**Skeletal muscle amino acids in streptozotocin-diabetic mice**

Streptozotocin is a toxin that destroys insulin-producing pancreatic beta cells, so treated mice serve as a model of insulin-deficient diabetes. Skeletal muscle from treated and control mice was analysed for free amino acids by targeted mass spectrometry. The comparison shows how loss of circulating insulin, rather than loss of muscle receptors, affects the muscle amino acid pool.

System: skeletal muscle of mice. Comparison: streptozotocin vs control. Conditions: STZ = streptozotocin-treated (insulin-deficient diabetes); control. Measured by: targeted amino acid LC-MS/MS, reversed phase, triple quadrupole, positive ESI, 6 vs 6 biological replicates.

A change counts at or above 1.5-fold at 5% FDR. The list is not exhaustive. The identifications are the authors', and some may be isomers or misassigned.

Of 33 compounds tested, 8 were higher and 3 lower in “STZ” than in “control”.

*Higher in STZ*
Molecule	Factor
2-Aminobutyric acid	3.6-fold
Sarcosine	3.2-fold
beta-Alanine	3.2-fold
Valine	2.5-fold
Isoleucine	2.5-fold
Glutamic acid	2.2-fold
Leucine	2.1-fold
Aspartic acid	1.6-fold

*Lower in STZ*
Name	Factor
Histidine	3.1-fold
Hydroxyproline	2.1-fold
Carnosine	1.8-fold

The branched-chain amino acids valine, isoleucine and leucine rise about two- to two-and-a-half-fold, a well-known feature of insulin deficiency, and 2-aminobutyric acid rises most. Beta-alanine increases while histidine and the dipeptide built from the two, carnosine, decrease. Because streptozotocin acts systemically, part of these changes may reflect altered blood amino acids and hyperglycaemia rather than muscle-intrinsic effects.